Candida albicans SEC18, Vesicular-fusion protein SEC18

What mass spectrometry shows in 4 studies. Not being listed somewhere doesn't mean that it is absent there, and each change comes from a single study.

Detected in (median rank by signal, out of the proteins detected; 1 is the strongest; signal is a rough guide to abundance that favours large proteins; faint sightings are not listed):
cultured cells	#980 of 3800 (2 studies, 920 to 1100)
bone marrow-derived macrophages (Mus musculus with Candida albicans)	#2200 of 9300 (1 study)

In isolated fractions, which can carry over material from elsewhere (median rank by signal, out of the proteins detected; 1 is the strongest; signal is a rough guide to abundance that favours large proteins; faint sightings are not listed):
cultured cells, mitochondria	#260 of 2000 (1 study)

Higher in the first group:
Candida albicans SC5314 cells | Lee medium vs YNB minimal medium | 1.7x (n=4)